**C4B63_2g331 – Polyadenylate-binding protein in Trypanosoma cruzi**

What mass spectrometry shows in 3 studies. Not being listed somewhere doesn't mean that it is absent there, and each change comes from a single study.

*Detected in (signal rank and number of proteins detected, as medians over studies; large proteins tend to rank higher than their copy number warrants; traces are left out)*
  trypomastigotes  no. 950 of 2300 (1 study)

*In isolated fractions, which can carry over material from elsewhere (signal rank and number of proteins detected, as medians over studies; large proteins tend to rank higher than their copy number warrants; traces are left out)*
  cultured cells, soluble fraction  no. 270 of 2000 (1 study)

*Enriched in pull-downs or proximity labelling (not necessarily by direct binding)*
  immunoprecipitates from Trypanosoma cruzi Dm28c epimastigote lysates | anti-eIF4E4 IP vs control IgG IP, nutritional stress | 94-fold (n=2)
  tag pull-downs from Trypanosoma cruzi Dm28c epimastigotes expressing GFP-tagged proteins | eIF4E3-GFP pull-down vs GFP alone, nutritional stress | 7.7-fold (n=3)